Title: Thaumatin-like protein (VIT_02s0025g04330) in Vitis vinifera

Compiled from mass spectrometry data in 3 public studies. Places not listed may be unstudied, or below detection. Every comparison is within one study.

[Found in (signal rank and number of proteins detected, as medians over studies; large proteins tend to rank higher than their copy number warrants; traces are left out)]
berry skin — no. 2 of 1000 (1 study)
leaf petiole — no. 2400 of 3900 (1 study)
leaf petiole (Vitis vinifera with Grapevine red blotch virus) — no. 2600 of 4000 (1 study)

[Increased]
berry mesocarp of Niagara Rosada grapevine; veraison vs pre-veraison: 300x (n=3)
berry mesocarp of Niagara Rosada grapevine; post-veraison vs pre-veraison: 400x (n=3)